Proteins co-purifying with FLAG-tagged wild-type glucocerebrosidase from human HEK293 Flp-In T-REx cells (1 to 227 of 454)

Glucocerebrosidase (GCase, encoded by GBA1) is a lysosomal enzyme that breaks down glucosylceramide. Mutations in it cause Gaucher disease and are the most common genetic risk factor for Parkinson's disease. Human HEK293 Flp-In T-REx cells were made to express V5-FLAG-tagged wild-type GCase after doxycycline induction, and FLAG immunoprecipitates were compared with those from cells carrying the empty vector.

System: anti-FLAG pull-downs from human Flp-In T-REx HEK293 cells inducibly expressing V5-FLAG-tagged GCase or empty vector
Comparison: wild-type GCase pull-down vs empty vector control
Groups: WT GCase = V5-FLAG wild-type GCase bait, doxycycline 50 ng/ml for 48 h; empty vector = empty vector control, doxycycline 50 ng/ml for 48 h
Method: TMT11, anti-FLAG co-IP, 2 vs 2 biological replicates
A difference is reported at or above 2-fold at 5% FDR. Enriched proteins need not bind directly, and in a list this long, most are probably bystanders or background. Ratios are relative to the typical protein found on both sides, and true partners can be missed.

Of 2309 proteins compared, 454 were enriched.

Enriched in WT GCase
NCSTN (Nicastrin) [H0Y3Z4]: 74-fold, 2/2 agree, q=0.003; DNAJC3 (DnaJ homolog subfamily C member 3) [Q13217]: 50-fold, 2/2 agree, q=0.01; ALG1 (Chitobiosyldiphosphodolichol beta-mannosyltransferase) [K7EID2]: 49-fold, 2/2 agree, q=0.02; MANEAL (Glycoprotein endo-alpha-1,2-mannosidase-like protein) [Q5VSG8]: 35-fold, 2/2 agree, q=0.003; RCE1 (CAAX prenyl protease 2) [E9PI08]: 35-fold, 2/2 agree, q=0.003; DNAJA3 (DnaJ homolog subfamily A member 3, mitochondrial) [Q96EY1]: 31-fold, 2/2 agree, q=0.009; TIMM23 (Mitochondrial import inner membrane translocase subunit Tim23) [O14925]: 28-fold, 2/2 agree, q=0.008; OS9 (Protein OS-9) [Q13438]: 24-fold, 2/2 agree, q=0.003; SLC1A5 (Neutral amino acid transporter B(0)) [Q15758]: 21-fold, 2/2 agree, q=0.003; CANX (Calnexin) [P27824]: 19-fold, 2/2 agree, q=0.003; DNAJC25 (DnaJ homolog subfamily C member 25) [Q9H1X3]: 19-fold, 2/2 agree, q=0.03; SLC7A5 (Large neutral amino acids transporter small subunit 1) [Q01650]: 19-fold, 2/2 agree, q=0.004; FAM69B (Protein FAM69B) [A0A087WVG3]: 19-fold, 2/2 agree, q=0.003; GBA1 (Lysosomal acid glucosylceramidase) [P04062]: 18-fold, 2/2 agree, q=0.003; FDFT1 (Squalene synthase) [P37268]: 17-fold, 2/2 agree, q=0.003.
MAD2L1 (Mitotic spindle assembly checkpoint protein MAD2A) [Q13257]: 16-fold, 2/2 agree, q=0.02; ABCB6 (ATP-binding cassette sub-family B member 6, mitochondrial) [H7BXK9]: 16-fold, 2/2 agree, q=0.004; GOLGA5 (Golgin subfamily A member 5) [Q8TBA6]: 16-fold, 2/2 agree, q=0.009; SLC1A3 (Excitatory amino acid transporter 1) [A0A087WT87]: 15-fold, 2/2 agree, q=0.04; XPOT (Exportin-T) [O43592]: 15-fold, 2/2 agree, q=0.003; TTC13 (Tetratricopeptide repeat protein 13) [Q8NBP0]: 15-fold, 2/2 agree, q=0.03; CLGN (Calmegin) [O14967]: 14-fold, 2/2 agree, q=0.003; ENTPD6 (Ectonucleoside triphosphate diphosphohydrolase 6) [H0Y6Q1]: 14-fold, 2/2 agree, q=0.01; MOXD1 (DBH-like monooxygenase protein 1) [Q6UVY6]: 14-fold, 2/2 agree, q=0.003; KDELR1 (ER lumen protein-retaining receptor) [M0R1Y2]: 14-fold, 2/2 agree, q=0.03; NDUFA10 (NADH dehydrogenase [ubiquinone] 1 alpha subcomplex subunit 10, mitochondrial) [A0A087WXC5]: 14-fold, 2/2 agree, q=0.003; SFXN2 (Sideroflexin-2) [Q96NB2]: 13-fold, 2/2 agree, q=0.003; SLC25A3 (Solute carrier family 25 member 3) [Q00325]: 13-fold, 2/2 agree, q=0.003; SSR1 (Translocon-associated protein subunit alpha) [C9IZQ1]: 13-fold, 2/2 agree, q=0.003; MLST8 (Target of rapamycin complex subunit LST8) [A0A0A0MR05]: 12-fold, 2/2 agree, q=0.04.
ARV1 (Protein ARV1) [A0A0A0MRI7]: 12-fold, 2/2 agree, q=0.04; PPT1 (Palmitoyl-protein thioesterase 1) [E9PMG2]: 11-fold, 2/2 agree, q=0.003; TRMT44 (Probable tRNA (uracil-O(2)-)-methyltransferase) [Q8IYL2]: 11-fold, 2/2 agree, q=0.004; SMPD4 (Sphingomyelin phosphodiesterase 4) [H7BXF4]: 11-fold, 2/2 agree, q=0.003; RHOBTB3 (Rho-related BTB domain-containing protein 3) [O94955]: 11-fold, 2/2 agree, q=0.004; SLC38A1 (Sodium-coupled neutral amino acid transporter 1) [F8VX04]: 11-fold, 2/2 agree, q=0.02; DHCR24 (Delta(24)-sterol reductase) [Q15392]: 11-fold, 2/2 agree, q=0.003; NUP188 (Nucleoporin NUP188) [Q5SRE5]: 10-fold, 2/2 agree, q=0.007; PDK3 ([Pyruvate dehydrogenase (acetyl-transferring)] kinase isozyme 3, mitochondrial) [Q15120]: 10-fold, 2/2 agree, q=0.02; LAS1L (Ribosomal biogenesis protein LAS1L) [Q9Y4W2]: 10-fold, 2/2 agree, q=0.003; XIAP (E3 ubiquitin-protein ligase XIAP) [P98170]: 10-fold, 2/2 agree, q=0.003; TRAM1 (Translocating chain-associated membrane protein 1) [G3XAN4]: 10-fold, 2/2 agree, q=0.01; MAIP1 (m-AAA protease-interacting protein 1, mitochondrial) [Q8WWC4]: 10-fold, 2/2 agree, q=0.04; TAP2 (Antigen peptide transporter 2) [X5CMH5]: 10-fold, 2/2 agree, q=0.006; SPTLC2 (Serine palmitoyltransferase 2) [O15270]: 10-fold, 2/2 agree, q=0.02.
RARS2 (Probable arginine--tRNA ligase, mitochondrial) [Q5T160]: 9.9-fold, 2/2 agree, q=0.003; DNAJB12 (DnaJ (Hsp40) homolog, subfamily B, member 12, isoform CRA_c) [J3KPS0]: 9.9-fold, 2/2 agree, q=0.003; YTHDF2 (YTH domain-containing family protein 2) [A0A087WXZ3]: 9.8-fold, 2/2 agree, q=0.003; HSPA5 (Endoplasmic reticulum chaperone BiP) [P11021]: 9.1-fold, 2/2 agree, q=0.009; PDIA4 (Protein disulfide-isomerase A4) [P13667]: 9.1-fold, 2/2 agree, q=0.003; NDUFA9 (NADH dehydrogenase [ubiquinone] 1 alpha subcomplex subunit 9, mitochondrial) [Q16795]: 9-fold, 2/2 agree, q=0.003; TMX3 (Protein disulfide-isomerase TMX3) [Q96JJ7]: 9-fold, 2/2 agree, q=0.007; MTO1 (5-taurinomethyluridine-[tRNA] synthase subunit MTO1, mitochondrial) [Q9Y2Z2]: 8.8-fold, 2/2 agree, q=0.01; NAGLU (Alpha-N-acetylglucosaminidase) [P54802]: 8.8-fold, 2/2 agree, q=0.007; FARSA (Phenylalanine--tRNA ligase alpha subunit) [Q9Y285]: 8.6-fold, 2/2 agree, q=0.003; CHPF (Chondroitin sulfate synthase 2) [Q8IZ52]: 8.6-fold, 2/2 agree, q=0.003; RPN2 (Dolichyl-diphosphooligosaccharide--protein glycosyltransferase subunit 2) [P04844]: 8.5-fold, 2/2 agree, q=0.003; CALR (Calreticulin) [P27797]: 8.5-fold, 2/2 agree, q=0.006; TM9SF1 (Transmembrane 9 superfamily member) [E9PMQ9]: 8.5-fold, 2/2 agree, q=0.004; ZMYM3 (Zinc finger MYM-type protein 3) [Q14202]: 8.4-fold, 2/2 agree, q=0.01.
FAR1 (Fatty acyl-CoA reductase 1) [Q8WVX9]: 8.2-fold, 2/2 agree, q=0.003; LMTK2 (Serine/threonine-protein kinase LMTK2) [Q8IWU2]: 8.2-fold, 2/2 agree, q=0.01; MMP15 (Matrix metalloproteinase-15) [P51511]: 8-fold, 2/2 agree, q=0.03; SLC25A6 (ADP/ATP translocase 3) [P12236]: 8-fold, 2/2 agree, q=0.005; PEX3 (Peroxisomal biogenesis factor 3) [P56589]: 8-fold, 2/2 agree, q=0.003; PHKB (Phosphorylase b kinase regulatory subunit beta) [Q93100]: 7.9-fold, 2/2 agree, q=0.04; SDF2 (Stromal cell-derived factor 2) [Q99470]: 7.8-fold, 2/2 agree, q=0.01; TECR (Very-long-chain enoyl-CoA reductase) [Q9NZ01]: 7.8-fold, 2/2 agree, q=0.003; OXA1L (Mitochondrial inner membrane protein OXA1L) [E7EVY0]: 7.8-fold, 2/2 agree, q=0.05; SENP1 (Sentrin-specific protease 1) [Q9P0U3]: 7.6-fold, 2/2 agree, q=0.003; PIGG (GPI ethanolamine phosphate transferase 2) [E7EM50]: 7.5-fold, 2/2 agree, q=0.007; LGMN (Legumain) [Q99538]: 7.4-fold, 2/2 agree, q=0.02; TMEM126B (Complex I assembly factor TMEM126B, mitochondrial) [Q8IUX1]: 7.4-fold, 2/2 agree, q=0.009; TMEM263 (Transmembrane protein 263) [Q8WUH6]: 7.4-fold, 2/2 agree, q=0.004; DGKE (Diacylglycerol kinase) [I3L112]: 7.3-fold, 2/2 agree, q=0.03.
DIPK2A (Divergent protein kinase domain 2A) [Q8NDZ4]: 7.3-fold, 2/2 agree, q=0.003; SLC25A33 (Solute carrier family 25 member 33) [Q9BSK2]: 7.3-fold, 2/2 agree, q=0.05; SLC25A19 (Mitochondrial thiamine pyrophosphate carrier) [Q9HC21]: 7.3-fold, 2/2 agree, q=0.004; PIGX (Phosphatidylinositol-glycan biosynthesis class X protein) [H0Y2P9]: 7.2-fold, 2/2 agree, q=0.01; RINT1 (RAD50-interacting protein 1) [Q6NUQ1]: 7.2-fold, 2/2 agree, q=0.007; VPS51 (Vacuolar protein sorting-associated protein 51 homolog) [Q9UID3]: 7.2-fold, 2/2 agree, q=0.006; DCP1B (mRNA-decapping enzyme 1B) [Q8IZD4]: 7.1-fold, 2/2 agree, q=0.006; TANGO6 (Transport and Golgi organization protein 6 homolog) [Q9C0B7]: 7-fold, 2/2 agree, q=0.01; SLC35F6 (Solute carrier family 35 member F6) [Q8N357]: 7-fold, 2/2 agree, q=0.004; SLC25A21 (Mitochondrial 2-oxodicarboxylate carrier) [Q9BQT8]: 7-fold, 2/2 agree, q=0.005; AASS (Alpha-aminoadipic semialdehyde synthase, mitochondrial) [Q9UDR5]: 6.9-fold, 2/2 agree, q=0.02; TELO2 (Telomere length regulation protein TEL2 homolog) [Q9Y4R8]: 6.9-fold, 2/2 agree, q=0.003; DPM1 (Dolichol-phosphate mannosyltransferase subunit 1) [H0Y368]: 6.9-fold, 2/2 agree, q=0.03; SYNJ2BP (Protein SYNJ2BP-COX16) [A0A087WUM0]: 6.8-fold, 2/2 agree, q=0.04; PELO (Protein pelota homolog) [Q9BRX2]: 6.8-fold, 2/2 agree, q=0.003.
NT5C3A (Cytosolic 5'-nucleotidase 3A) [Q9H0P0]: 6.8-fold, 2/2 agree, q=0.01; ITM2C (Integral membrane protein 2C) [C9JG41]: 6.8-fold, 2/2 agree, q=0.006; MTMR4 (Myotubularin-related protein 4) [J3QR65]: 6.8-fold, 2/2 agree, q=0.006; APBB1 (Amyloid beta A4 precursor protein-binding family B member 1) [A0A075B7G8]: 6.7-fold, 2/2 agree, q=0.005; SIAE (Sialate O-acetylesterase) [Q9HAT2]: 6.7-fold, 2/2 agree, q=0.01; IRAK1 (Interleukin-1 receptor-associated kinase 1) [P51617]: 6.7-fold, 2/2 agree, q=0.003; BIRC6 (Dual E2 ubiquitin-conjugating enzyme/E3 ubiquitin-protein ligase BIRC6) [Q9NR09]: 6.7-fold, 2/2 agree, q=0.004; ADGRL2 (Adhesion G protein-coupled receptor L2) [B1ALU1]: 6.6-fold, 2/2 agree, q=0.006; PTDSS2 (Phosphatidylserine synthase 2) [Q9BVG9]: 6.5-fold, 2/2 agree, q=0.04; FOXRED2 (FAD-dependent oxidoreductase domain-containing protein 2) [Q8IWF2]: 6.5-fold, 2/2 agree, q=0.006; DSE (Dermatan-sulfate epimerase) [Q9UL01]: 6.5-fold, 2/2 agree, q=0.02; UGGT1 (UDP-glucose:glycoprotein glucosyltransferase 1) [Q9NYU2]: 6.5-fold, 2/2 agree, q=0.003; GLUD1 (Glutamate dehydrogenase 1, mitochondrial) [P00367]: 6.4-fold, 2/2 agree, q=0.003; RADX (RPA-related protein RADX) [Q6NSI4]: 6.4-fold, 2/2 agree, q=0.005; SERAC1 (Protein SERAC1) [Q96JX3]: 6.4-fold, 2/2 agree, q=0.006.
SLC25A4 (ADP/ATP translocase 1) [P12235]: 6.4-fold, 2/2 agree, q=0.004; STT3A (Dolichyl-diphosphooligosaccharide--protein glycosyltransferase subunit STT3A) [P46977]: 6.3-fold, 2/2 agree, q=0.003; EPHX4 (Epoxide hydrolase 4) [Q8IUS5]: 6.3-fold, 2/2 agree, q=0.004; SGSM3 (Small G protein signaling modulator 3) [Q96HU1]: 6.2-fold, 2/2 agree, q=0.04; IPO13 (Importin-13) [O94829]: 6.2-fold, 2/2 agree, q=0.009; TUBB6 (Tubulin beta-6 chain) [Q9BUF5]: 6.2-fold, 2/2 agree, q=0.04; NDUFS2 (NADH dehydrogenase [ubiquinone] iron-sulfur protein 2, mitochondrial) [O75306]: 6.2-fold, 2/2 agree, q=0.01; BIRC2 (Baculoviral IAP repeat-containing protein 2) [E9PMH5]: 6.2-fold, 2/2 agree, q=0.003; SLFN11 (Schlafen family member 11) [Q7Z7L1]: 6.1-fold, 2/2 agree, q=0.003; RPAP1 (RNA polymerase II-associated protein 1) [Q9BWH6]: 6.1-fold, 2/2 agree, q=0.003; RHOT2 (Mitochondrial Rho GTPase 2) [Q8IXI1]: 6.1-fold, 2/2 agree, q=0.003; ESYT2 (Extended synaptotagmin-2) [A0FGR8]: 6-fold, 2/2 agree, q=0.003; CLPTM1L (Cisplatin resistance related protein CRR9p, isoform CRA_c) [G5E9Z2]: 6-fold, 2/2 agree, q=0.005; MTMR3 (Phosphatidylinositol-3,5-bisphosphate 3-phosphatase MTMR3) [Q13615]: 6-fold, 2/2 agree, q=0.006; PIK3R1 (Phosphatidylinositol 3-kinase regulatory subunit alpha) [P27986]: 6-fold, 2/2 agree, q=0.003.
PGAP4 (GPI-N-acetylgalactosamine transferase PGAP4) [Q9BRR3]: 6-fold, 2/2 agree, q=0.005; TIMM21 (Mitochondrial import inner membrane translocase subunit Tim21) [Q9BVV7]: 5.9-fold, 2/2 agree, q=0.003; SLC25A22 (Mitochondrial glutamate carrier 1) [E9PJH7]: 5.8-fold, 2/2 agree, q=0.005; DNAJA2 (DnaJ homolog subfamily A member 2) [O60884]: 5.8-fold, 2/2 agree, q=0.03; CBX2 (Chromobox protein homolog 2) [Q14781]: 5.7-fold, 2/2 agree, q=0.004; HEATR6 (HEAT repeat-containing protein 6) [A0A087WXZ7]: 5.7-fold, 2/2 agree, q=0.03; P4HA1 (Prolyl 4-hydroxylase subunit alpha-1) [P13674]: 5.7-fold, 2/2 agree, q=0.005; DNAJB11 (DnaJ homolog subfamily B member 11) [Q9UBS4]: 5.7-fold, 2/2 agree, q=0.003; PNPLA6 (Patatin-like phospholipase domain-containing protein 6) [Q8IY17]: 5.7-fold, 2/2 agree, q=0.005; SARM1 (NAD(+) hydrolase SARM1) [Q6SZW1]: 5.6-fold, 2/2 agree, q=0.006; TMEM181 (Transmembrane protein 181) [Q9P2C4]: 5.6-fold, 2/2 agree, q=0.04; SEC61A1 (Protein transport protein Sec61 subunit alpha isoform 1) [B4DR61]: 5.6-fold, 2/2 agree, q=0.006; AUP1 (Lipid droplet-regulating VLDL assembly factor AUP1) [Q9Y679]: 5.5-fold, 2/2 agree, q=0.003; ADAMTS1 (A disintegrin and metalloproteinase with thrombospondin motifs 1) [Q9UHI8]: 5.5-fold, 2/2 agree, q=0.005; TMEM33 (Transmembrane protein 33) [D6RAA6]: 5.4-fold, 2/2 agree, q=0.004.
P4HB (Protein disulfide-isomerase) [H7BZ94]: 5.3-fold, 2/2 agree, q=0.005; COCH (Cochlin) [O43405]: 5.3-fold, 2/2 agree, q=0.02; CDKAL1 (Threonylcarbamoyladenosine tRNA methylthiotransferase) [Q5VV42]: 5.3-fold, 2/2 agree, q=0.005; SLC25A13 (Electrogenic aspartate/glutamate antiporter SLC25A13, mitochondrial) [Q9UJS0]: 5.2-fold, 2/2 agree, q=0.005; PTPMT1 (Phosphatidylglycerophosphatase and protein-tyrosine phosphatase 1) [Q8WUK0]: 5.2-fold, 2/2 agree, q=0.008; TIMMDC1 (Complex I assembly factor TIMMDC1, mitochondrial) [Q9NPL8]: 5.2-fold, 2/2 agree, q=0.003; CRTAC1 (Cartilage acidic protein 1) [A0A0C4DFP6]: 5.1-fold, 2/2 agree, q=0.005; POLD3 (DNA polymerase delta subunit 3) [Q15054]: 5.1-fold, 2/2 agree, q=0.04; NTPCR (Cancer-related nucleoside-triphosphatase) [Q9BSD7]: 5.1-fold, 2/2 agree, q=0.003; URB2 (Unhealthy ribosome biogenesis protein 2 homolog) [Q14146]: 5.1-fold, 2/2 agree, q=0.02; FAM20B (Glycosaminoglycan xylosylkinase) [O75063]: 5.1-fold, 2/2 agree, q=0.01; IGF1R (Tyrosine-protein kinase receptor) [C9J5X1]: 5.1-fold, 2/2 agree, q=0.004; CDC7 (Cell division cycle 7-related protein kinase) [O00311]: 5-fold, 2/2 agree, q=0.01; ZMYM1 (Zinc finger MYM-type protein 1) [Q5SVZ6]: 5-fold, 2/2 agree, q=0.006; HSD17B12 (Very-long-chain 3-oxoacyl-CoA reductase) [Q53GQ0]: 5-fold, 2/2 agree, q=0.005.
ABHD17C (Alpha/beta hydrolase domain-containing protein 17C) [Q6PCB6]: 5-fold, 2/2 agree, q=0.01; ATP5F1C (ATP synthase F(1) complex subunit gamma, mitochondrial) [P36542]: 5-fold, 2/2 agree, q=0.003; RAB29 (Ras-related protein Rab-7L1) [E9PL56]: 4.9-fold, 2/2 agree, q=0.006; SKIC2 (Superkiller complex protein 2) [Q15477]: 4.9-fold, 2/2 agree, q=0.01; SUPT6H (Transcription elongation factor SPT6) [Q7KZ85]: 4.9-fold, 2/2 agree, q=0.007; TRAF2 (TNF receptor-associated factor 2) [Q12933]: 4.9-fold, 2/2 agree, q=0.003; RBFOX2 (RNA binding protein fox-1 homolog 2) [O43251]: 4.9-fold, 2/2 agree, q=0.01; ERLEC1 (Endoplasmic reticulum lectin 1) [Q96DZ1]: 4.9-fold, 2/2 agree, q=0.008; ZW10 (Centromere/kinetochore protein zw10 homolog) [O43264]: 4.8-fold, 2/2 agree, q=0.02; AIFM2 (Ferroptosis suppressor protein 1) [Q9BRQ8]: 4.8-fold, 2/2 agree, q=0.01; FANCI (Fanconi anemia group I protein) [Q9NVI1]: 4.8-fold, 2/2 agree, q=0.005; PIGT (GPI-anchor transamidase component PIGT) [Q969N2]: 4.8-fold, 2/2 agree, q=0.02; SEC61A2 (Protein transport protein Sec61 subunit alpha isoform 2) [Q9H9S3]: 4.7-fold, 2/2 agree, q=0.04; GTPBP2 (GTP-binding protein 2) [H0Y7A5]: 4.7-fold, 2/2 agree, q=0.02; PHKA1 (Phosphorylase b kinase regulatory subunit alpha, skeletal muscle isoform) [A6NMN0]: 4.7-fold, 2/2 agree, q=0.01.
TMEM161A (Transmembrane protein 161A) [K7EPA3]: 4.7-fold, 2/2 agree, q=0.04; POMGNT1 (Protein O-linked-mannose beta-1,2-N-acetylglucosaminyltransferase 1) [Q8WZA1]: 4.7-fold, 2/2 agree, q=0.007; ZMYM2 (Zinc finger MYM-type protein 2) [Q9UBW7]: 4.7-fold, 2/2 agree, q=0.02; CCDC47 (PAT complex subunit CCDC47) [Q96A33]: 4.7-fold, 2/2 agree, q=0.02; GAS6 (Growth arrest-specific protein 6) [Q14393]: 4.7-fold, 2/2 agree, q=0.05; PIK3R3 (Phosphatidylinositol 3-kinase regulatory subunit gamma) [F6TDL0]: 4.7-fold, 2/2 agree, q=0.007; DNAJC10 (DnaJ homolog subfamily C member 10) [Q8IXB1]: 4.6-fold, 2/2 agree, q=0.004; FANCD2 (Fanconi anemia group D2 protein) [Q9BXW9]: 4.6-fold, 2/2 agree, q=0.004; GUSB (Beta-glucuronidase) [P08236]: 4.6-fold, 2/2 agree, q=0.03; RCN1 (Reticulocalbin-1) [Q15293]: 4.6-fold, 2/2 agree, q=0.005; PDK1 ([Pyruvate dehydrogenase (acetyl-transferring)] kinase isozyme 1, mitochondrial) [Q15118]: 4.6-fold, 2/2 agree, q=0.01; RPS27A (Ubiquitin-ribosomal protein eS31 fusion protein) [P62979]: 4.6-fold, 2/2 agree, q=0.008; RPL38 (Large ribosomal subunit protein eL38) [P63173]: 4.6-fold, 2/2 agree, q=0.004; DCDC2 (Doublecortin domain-containing protein 2) [Q9UHG0]: 4.6-fold, 2/2 agree, q=0.01; PROS1 (Vitamin K-dependent protein S) [P07225]: 4.6-fold, 2/2 agree, q=0.02.
TMEM184B (Transmembrane protein 184B) [A0A0J9YYJ3]: 4.6-fold, 2/2 agree, q=0.03; PPP6R1 (Serine/threonine-protein phosphatase 6 regulatory subunit 1) [Q9UPN7]: 4.6-fold, 2/2 agree, q=0.01; QPCTL (Glutaminyl-peptide cyclotransferase-like protein) [Q9NXS2]: 4.5-fold, 2/2 agree, q=0.007; TSC22D3 (TSC22 domain family protein 3) [Q99576]: 4.5-fold, 2/2 agree, q=0.03; SAMHD1 (Deoxynucleoside triphosphate triphosphohydrolase SAMHD1) [Q9Y3Z3]: 4.5-fold, 2/2 agree, q=0.005; SLC25A14 (Brain mitochondrial carrier protein 1) [F6SL11]: 4.5-fold, 2/2 agree, q=0.04; DNAJA1 (DnaJ homolog subfamily A member 1) [P31689]: 4.5-fold, 2/2 agree, q=0.03; NDUFA13 (NADH dehydrogenase [ubiquinone] 1 alpha subcomplex subunit 13) [Q9P0J0]: 4.5-fold, 2/2 agree, q=0.01; DSC2 (Desmocollin-2) [Q02487]: 4.5-fold, 2/2 agree, q=0.02; SREBF2 (Sterol regulatory element-binding protein 2) [Q12772]: 4.5-fold, 2/2 agree, q=0.02; ERCC2 (General transcription and DNA repair factor IIH helicase subunit XPD) [P18074]: 4.5-fold, 2/2 agree, q=0.01; GCDH (Glutaryl-CoA dehydrogenase, mitochondrial) [Q92947]: 4.5-fold, 2/2 agree, q=0.01; IQGAP3 (Ras GTPase-activating-like protein IQGAP3) [F2Z2E2]: 4.4-fold, 2/2 agree, q=0.003; CDC45 (Cell division control protein 45 homolog) [O75419]: 4.4-fold, 2/2 agree, q=0.008; NDUFS7 (NADH dehydrogenase [ubiquinone] iron-sulfur protein 7, mitochondrial) [F5GXJ1]: 4.4-fold, 2/2 agree, q=0.007.
ATM (Serine-protein kinase ATM) [Q13315]: 4.4-fold, 2/2 agree, q=0.01; MAGT1 (Magnesium transporter protein 1) [A0A087WU53]: 4.4-fold, 2/2 agree, q=0.05; ARHGEF40 (Rho guanine nucleotide exchange factor 40) [Q8TER5]: 4.4-fold, 2/2 agree, q=0.008; NEU1 (Sialidase-1) [Q99519]: 4.4-fold, 2/2 agree, q=0.01; INF2 (Inverted formin-2) [Q27J81]: 4.4-fold, 2/2 agree, q=0.01; ZNF655 (Zinc finger protein 655) [Q8N720]: 4.4-fold, 2/2 agree, q=0.04; MSH6 (DNA mismatch repair protein Msh6) [P52701]: 4.4-fold, 2/2 agree, q=0.004; HEATR1 (HEAT repeat-containing protein 1) [Q9H583]: 4.3-fold, 2/2 agree, q=0.006; NUP133 (Nuclear pore complex protein Nup133) [Q8WUM0]: 4.3-fold, 2/2 agree, q=0.005; TIMM50 (Mitochondrial import inner membrane translocase subunit TIM50) [Q3ZCQ8]: 4.3-fold, 2/2 agree, q=0.01; MCM3AP (Germinal-center associated nuclear protein) [O60318]: 4.3-fold, 2/2 agree, q=0.009; RCN2 (Reticulocalbin-2) [Q14257]: 4.3-fold, 2/2 agree, q=0.004.

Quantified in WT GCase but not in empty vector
MICOS13 (MICOS complex subunit MIC13) [A0A140TA86]: 2/2 replicates; CIT (Citron Rho-interacting kinase) [H7BYJ3]: 2/2 replicates; ICMT (Protein-S-isoprenylcysteine O-methyltransferase) [K7EQW0]: 2/2 replicates; NEK5 (Serine/threonine-protein kinase Nek5) [Q6P3R8]: 2/2 replicates; ANTXR1 (Anthrax toxin receptor 1) [Q9H6X2]: 2/2 replicates; RTEL1 (Regulator of telomere elongation helicase 1) [F6WH68]: 2/2 replicates; LAMP2 (Lysosome-associated membrane glycoprotein 2) [P13473]: 2/2 replicates; NME3 (Nucleoside diphosphate kinase 3) [Q13232]: 2/2 replicates.
SLC25A20 (Mitochondrial carnitine/acylcarnitine carrier protein) [O43772]: 2/2 replicates; RHBDD2 (Rhomboid domain-containing protein 2) [Q6NTF9]: 2/2 replicates; CEPT1 (Choline/ethanolaminephosphotransferase 1) [Q9Y6K0]: 2/2 replicates; RIOK3 (Serine/threonine-protein kinase RIO3) [B4E1Q4]: 2/2 replicates; SCD5 (Stearoyl-CoA desaturase 5) [Q86SK9]: 2/2 replicates; GALNT7 (N-acetylgalactosaminyltransferase 7) [Q86SF2]: 2/2 replicates; TRO (Trophinin) [G5E9N2]: 2/2 replicates; EXTL3 (Exostosin-like 3) [O43909]: 2/2 replicates.
LRP5 (Low-density lipoprotein receptor-related protein 5) [O75197]: 2/2 replicates; ESRP2 (Epithelial splicing regulatory protein 2) [Q9H6T0]: 2/2 replicates; TTC3 (E3 ubiquitin-protein ligase TTC3) [P53804]: 2/2 replicates; TUBB4A (Tubulin beta-4A chain) [M0QYM7]: 2/2 replicates.

Proteins enriched with the bait include ER folding and quality-control factors (calnexin, DNAJC3, OS-9, KDELR1, SSR1), N-glycan enzymes (ALG1, MANEAL) and several mitochondrial proteins (TIMM23, DNAJA3, NDUFA10, SLC25A3, ABCB6), while LAMP2 was found only with the bait. The empty-vector pull-downs recover much less protein overall, so histones and ribosomal proteins appear relatively depleted and weak background binders can look enriched.